== Proteome of vehicle-treated human OCI-Ly8 diffuse large B cell lymphoma cells (1 to 213 of 7668) ==

OCI-Ly8 is a human cell line derived from a germinal-center B-cell-like diffuse large B cell lymphoma. These cells received only the DMSO vehicle, as controls in a study of DOT1L and EZH2 inhibitors. Whole-cell lysates were analysed by label-free data-independent mass spectrometry.

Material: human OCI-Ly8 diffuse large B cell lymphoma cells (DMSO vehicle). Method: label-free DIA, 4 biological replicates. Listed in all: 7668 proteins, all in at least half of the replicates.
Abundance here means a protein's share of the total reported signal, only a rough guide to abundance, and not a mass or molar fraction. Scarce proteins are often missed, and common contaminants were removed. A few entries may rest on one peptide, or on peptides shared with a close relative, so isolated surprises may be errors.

{"Gene name": "H2BC5/H2BC14/H2BC12L/…", "Share (%)": 3.3}
{"Gene name": "H4C1", "Share (%)": 1.9}
{"Gene name": "ACTB/ACTG1/ACTA1/…", "Share (%)": 1.8}
{"Gene name": "H2AX/H2AC11/H2AC20/…", "Share (%)": 1.5}
{"Gene name": "H1-5/H1-3/H1-4/…", "Share (%)": 1.4}
{"Gene name": "GAPDH", "Share (%)": 1.2}
{"Gene name": "H3-7/H3-3A/H3C1/…", "Share (%)": 1.1}
{"Gene name": "EEF1A2/EEF1A1", "Share (%)": 0.98}
{"Gene name": "ENO1", "Share (%)": 0.83}
{"Gene name": "HSP90AB1", "Share (%)": 0.77}
{"Gene name": "HSP90AA1", "Share (%)": 0.74}
{"Gene name": "NPM1", "Share (%)": 0.64}
{"Gene name": "PGK1", "Share (%)": 0.63}
{"Gene name": "PFN1", "Share (%)": 0.62}
{"Gene name": "H2AC11/H2AC20/H2AC18/…", "Share (%)": 0.61}
{"Gene name": "TPI1", "Share (%)": 0.58}
{"Gene name": "HSPA8", "Share (%)": 0.55}
{"Gene name": "ALDOA", "Share (%)": 0.53}
{"Gene name": "HNRNPA2B1", "Share (%)": 0.53}
{"Gene name": "UBA52/RPS27A", "Share (%)": 0.51}
{"Gene name": "TUBA4A/TUBA8/TUBA1C/…", "Share (%)": 0.51}
{"Gene name": "HSPD1", "Share (%)": 0.46}
{"Gene name": "CFL1/DSTN/CFL2", "Share (%)": 0.46}
{"Gene name": "EEF1A1", "Share (%)": 0.45}
{"Gene name": "LDHA", "Share (%)": 0.45}
{"Gene name": "LDHB", "Share (%)": 0.43}
{"Gene name": "TUBA1C/TUBA1A/TUBA3E", "Share (%)": 0.42}
{"Gene name": "PPIA", "Share (%)": 0.42}
{"Gene name": "PKM", "Share (%)": 0.39}
{"Gene name": "YWHAG/YWHAH/YWHAQ/…", "Share (%)": 0.38}
{"Gene name": "HNRNPA1", "Share (%)": 0.38}
{"Gene name": "NME1/NME2", "Share (%)": 0.38}
{"Gene name": "YWHAE/YWHAZ/YWHAG/…", "Share (%)": 0.37}
{"Gene name": "NCL", "Share (%)": 0.37}
{"Gene name": "RPS4X", "Share (%)": 0.36}
{"Gene name": "PRDX2/PRDX1", "Share (%)": 0.36}
{"Gene name": "PTMA", "Share (%)": 0.34}
{"Gene name": "PRDX4/PRDX1", "Share (%)": 0.34}
{"Gene name": "EIF5A", "Share (%)": 0.33}
{"Gene name": "HSP90B1/HSP90AB1", "Share (%)": 0.32}
{"Gene name": "RPS3A", "Share (%)": 0.31}
{"Gene name": "RPL5", "Share (%)": 0.3}
{"Gene name": "H1-3/H1-4/H1-2", "Share (%)": 0.3}
{"Gene name": "HSPA5/HSPA8/HSPA2/…", "Share (%)": 0.3}
{"Gene name": "EEF2", "Share (%)": 0.29}
{"Gene name": "RPS6", "Share (%)": 0.29}
{"Gene name": "RPL15", "Share (%)": 0.28}
{"Gene name": "RPSA/RPSA2", "Share (%)": 0.28}
{"Gene name": "RPL13", "Share (%)": 0.27}
{"Gene name": "RPL18", "Share (%)": 0.27}
{"Gene name": "RAN", "Share (%)": 0.26}
{"Gene name": "PRDX1", "Share (%)": 0.26}
{"Gene name": "HNRNPK", "Share (%)": 0.24}
{"Gene name": "TUBB4A/TUBB4B", "Share (%)": 0.24}
{"Gene name": "ALDOC/ALDOA/ALDOB", "Share (%)": 0.24}
{"Gene name": "MDH2", "Share (%)": 0.23}
{"Gene name": "CCT2", "Share (%)": 0.23}
{"Gene name": "SLC25A5/SLC25A4/SLC25A6/…", "Share (%)": 0.23}
{"Gene name": "EEF1G", "Share (%)": 0.23}
{"Gene name": "RPL10/RPL10L", "Share (%)": 0.22}
{"Gene name": "TUBB/TUBB4B/TUBB2A/…", "Share (%)": 0.22}
{"Gene name": "GSTP1", "Share (%)": 0.22}
{"Gene name": "PGAM1", "Share (%)": 0.22}
{"Gene name": "SOD1", "Share (%)": 0.21}
{"Gene name": "HSPA4/HSPH1", "Share (%)": 0.21}
{"Gene name": "HNRNPC/HNRNPCL3/HNRNPCL1/…", "Share (%)": 0.21}
{"Gene name": "LCP1", "Share (%)": 0.21}
{"Gene name": "PPIAL4A/PPIA", "Share (%)": 0.21}
{"Gene name": "EZR", "Share (%)": 0.21}
{"Gene name": "RPS5", "Share (%)": 0.2}
{"Gene name": "H3-3A/H3C1/H3C15", "Share (%)": 0.2}
{"Gene name": "RPS19", "Share (%)": 0.2}
{"Gene name": "RPL12", "Share (%)": 0.2}
{"Gene name": "CORO1A", "Share (%)": 0.2}
{"Gene name": "ATP5F1A", "Share (%)": 0.19}
{"Gene name": "RPS17", "Share (%)": 0.19}
{"Gene name": "RPL10A", "Share (%)": 0.19}
{"Gene name": "HSPE1", "Share (%)": 0.19}
{"Gene name": "RPL17", "Share (%)": 0.19}
{"Gene name": "CCT8", "Share (%)": 0.19}
{"Gene name": "YWHAB", "Share (%)": 0.19}
{"Gene name": "RPS26/RPS26P11", "Share (%)": 0.19}
{"Gene name": "TUBB3/TUBB/TUBB4A/…", "Share (%)": 0.19}
{"Gene name": "RPL21", "Share (%)": 0.18}
{"Gene name": "RPL7", "Share (%)": 0.18}
{"Gene name": "YWHAZ", "Share (%)": 0.18}
{"Gene name": "HNRNPM", "Share (%)": 0.18}
{"Gene name": "HNRNPU", "Share (%)": 0.18}
{"Gene name": "TCP1", "Share (%)": 0.18}
{"Gene name": "RPL23", "Share (%)": 0.18}
{"Gene name": "SERBP1", "Share (%)": 0.18}
{"Gene name": "RPS3", "Share (%)": 0.17}
{"Gene name": "RPL3", "Share (%)": 0.17}
{"Gene name": "RPS2", "Share (%)": 0.17}
{"Gene name": "RPL31", "Share (%)": 0.17}
{"Gene name": "SET/SETSIP", "Share (%)": 0.17}
{"Gene name": "RPS13", "Share (%)": 0.17}
{"Gene name": "ARHGDIB", "Share (%)": 0.16}
{"Gene name": "HMGB1", "Share (%)": 0.16}
{"Gene name": "RPLP0/RPLP0P6", "Share (%)": 0.16}
{"Gene name": "RPL14", "Share (%)": 0.16}
{"Gene name": "COX4I1", "Share (%)": 0.15}
{"Gene name": "RPS20", "Share (%)": 0.15}
{"Gene name": "TRAP1", "Share (%)": 0.15}
{"Gene name": "RPL4", "Share (%)": 0.15}
{"Gene name": "TXN", "Share (%)": 0.15}
{"Gene name": "RPL22", "Share (%)": 0.15}
{"Gene name": "HNRNPH1/HNRNPH2", "Share (%)": 0.15}
{"Gene name": "RPS9", "Share (%)": 0.15}
{"Gene name": "EIF4A1/EIF4A2", "Share (%)": 0.15}
{"Gene name": "CCT4", "Share (%)": 0.15}
{"Gene name": "CCT6A", "Share (%)": 0.15}
{"Gene name": "HSPA9", "Share (%)": 0.14}
{"Gene name": "RPS11", "Share (%)": 0.14}
{"Gene name": "ATP5F1B", "Share (%)": 0.14}
{"Gene name": "RPL30", "Share (%)": 0.14}
{"Gene name": "RPL18A", "Share (%)": 0.14}
{"Gene name": "ECI1", "Share (%)": 0.14}
{"Gene name": "HNRNPAB", "Share (%)": 0.14}
{"Gene name": "QPRT", "Share (%)": 0.14}
{"Gene name": "SHMT2", "Share (%)": 0.14}
{"Gene name": "RPL8", "Share (%)": 0.14}
{"Gene name": "RPS16", "Share (%)": 0.14}
{"Gene name": "HNRNPA3", "Share (%)": 0.14}
{"Gene name": "H2AZ1/H2AZ2", "Share (%)": 0.14}
{"Gene name": "RPL19", "Share (%)": 0.14}
{"Gene name": "RPL27A", "Share (%)": 0.13}
{"Gene name": "RPL6", "Share (%)": 0.13}
{"Gene name": "RPS18", "Share (%)": 0.13}
{"Gene name": "RPLP2", "Share (%)": 0.13}
{"Gene name": "TALDO1", "Share (%)": 0.13}
{"Gene name": "PTBP1/PTBP3", "Share (%)": 0.13}
{"Gene name": "STIP1", "Share (%)": 0.13}
{"Gene name": "TUFM", "Share (%)": 0.13}
{"Gene name": "RPS15A", "Share (%)": 0.13}
{"Gene name": "SFPQ", "Share (%)": 0.13}
{"Gene name": "RPS25", "Share (%)": 0.13}
{"Gene name": "HNRNPD", "Share (%)": 0.13}
{"Gene name": "RPL28", "Share (%)": 0.13}
{"Gene name": "VDAC1", "Share (%)": 0.13}
{"Gene name": "HMGA1", "Share (%)": 0.12}
{"Gene name": "RPL29", "Share (%)": 0.12}
{"Gene name": "SUPT16H", "Share (%)": 0.12}
{"Gene name": "SNRPGP15/SNRPG", "Share (%)": 0.12}
{"Gene name": "PDIA3", "Share (%)": 0.12}
{"Gene name": "TKT", "Share (%)": 0.12}
{"Gene name": "NONO", "Share (%)": 0.12}
{"Gene name": "PA2G4", "Share (%)": 0.12}
{"Gene name": "RPL7A", "Share (%)": 0.12}
{"Gene name": "NME2/NME2P1", "Share (%)": 0.11}
{"Gene name": "RPS7", "Share (%)": 0.11}
{"Gene name": "CCT7", "Share (%)": 0.11}
{"Gene name": "RPS23", "Share (%)": 0.11}
{"Gene name": "RPL13A/RPL13AP3", "Share (%)": 0.11}
{"Gene name": "RPL27", "Share (%)": 0.11}
{"Gene name": "NACA", "Share (%)": 0.11}
{"Gene name": "RAB10/RAB1A/RAB8A/…", "Share (%)": 0.11}
{"Gene name": "TPT1", "Share (%)": 0.11}
{"Gene name": "RPL34", "Share (%)": 0.11}
{"Gene name": "RPS14", "Share (%)": 0.11}
{"Gene name": "PEBP1", "Share (%)": 0.11}
{"Gene name": "HINT1", "Share (%)": 0.11}
{"Gene name": "RPL35", "Share (%)": 0.11}
{"Gene name": "EEF1D", "Share (%)": 0.11}
{"Gene name": "TPR", "Share (%)": 0.11}
{"Gene name": "PPIB", "Share (%)": 0.11}
{"Gene name": "LSP1", "Share (%)": 0.1}
{"Gene name": "PAICS", "Share (%)": 0.1}
{"Gene name": "HNRNPL", "Share (%)": 0.1}
{"Gene name": "PPP1R21", "Share (%)": 0.1}
{"Gene name": "CALR", "Share (%)": 0.1}
{"Gene name": "HNRNPF", "Share (%)": 0.1}
{"Gene name": "PCNA", "Share (%)": 0.099}
{"Gene name": "RPL11", "Share (%)": 0.099}
{"Gene name": "NAP1L4/NAP1L1", "Share (%)": 0.098}
{"Gene name": "AHCY", "Share (%)": 0.098}
{"Gene name": "HSP90AB4P", "Share (%)": 0.097}
{"Gene name": "PCBP2/PCBP1", "Share (%)": 0.097}
{"Gene name": "RANBP1", "Share (%)": 0.096}
{"Gene name": "TLN1", "Share (%)": 0.096}
{"Gene name": "SUMO2", "Share (%)": 0.095}
{"Gene name": "COPB2", "Share (%)": 0.094}
{"Gene name": "TPM4/TPM3/TPM1/…", "Share (%)": 0.094}
{"Gene name": "DDX5/DDX17", "Share (%)": 0.093}
{"Gene name": "FEN1", "Share (%)": 0.093}
{"Gene name": "UTP20", "Share (%)": 0.093}
{"Gene name": "EIF4A3/EIF4A1/EIF4A2", "Share (%)": 0.092}
{"Gene name": "LMNB1", "Share (%)": 0.092}
{"Gene name": "RBBP4/RBBP7", "Share (%)": 0.09}
{"Gene name": "HMGN1", "Share (%)": 0.09}
{"Gene name": "RPS10", "Share (%)": 0.09}
{"Gene name": "ACTN4", "Share (%)": 0.089}
{"Gene name": "SRSF2/SRSF8", "Share (%)": 0.089}
{"Gene name": "TRA2B", "Share (%)": 0.089}
{"Gene name": "ANP32B", "Share (%)": 0.088}
{"Gene name": "RPL24", "Share (%)": 0.088}
{"Gene name": "GPI/SIX5", "Share (%)": 0.088}
{"Gene name": "RPS8", "Share (%)": 0.087}
{"Gene name": "HMGB2", "Share (%)": 0.087}
{"Gene name": "LARP1", "Share (%)": 0.087}
{"Gene name": "RPL35A", "Share (%)": 0.087}
{"Gene name": "COTL1", "Share (%)": 0.086}
{"Gene name": "CS", "Share (%)": 0.086}
{"Gene name": "EFTUD2", "Share (%)": 0.086}
{"Gene name": "RAP1A/RAP1B", "Share (%)": 0.086}
{"Gene name": "SSBP1", "Share (%)": 0.085}
{"Gene name": "PGD", "Share (%)": 0.085}
{"Gene name": "HCLS1", "Share (%)": 0.085}
{"Gene name": "YWHAQ", "Share (%)": 0.085}
{"Gene name": "CDC42", "Share (%)": 0.085}
{"Gene name": "HDGFL2", "Share (%)": 0.084}
{"Gene name": "MSN/EZR/RDX", "Share (%)": 0.084}
{"Gene name": "NASP", "Share (%)": 0.084}

Histones, actin, GAPDH, elongation factor 1-alpha and glycolytic enzymes dominate the top of the list. Many entries are groups of closely related proteins, such as histone and actin variants or 14-3-3 isoforms, that share peptides and cannot be told apart.